# MFAP1 Microfibril associated protein 1 in Sus scrofa

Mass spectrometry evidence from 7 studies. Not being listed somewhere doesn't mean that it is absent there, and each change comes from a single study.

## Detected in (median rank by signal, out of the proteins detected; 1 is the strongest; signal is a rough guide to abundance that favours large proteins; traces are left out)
• endometrium [no. 1100 of 5100 (1 study)]
• ileum [no. 1600 of 3300 (1 study)]
• pancreas [no. 2800 of 6500 (2 studies, 2000 to 3600)]
• pancreatic ductal organoids [no. 3300 of 8300 (1 study)]
• cecum [no. 2500 of 3500 (1 study)]
• anterior pituitary cells [no. 3400 of 6400 (1 study)]
• liver [no. 3700 of 5600 (1 study)]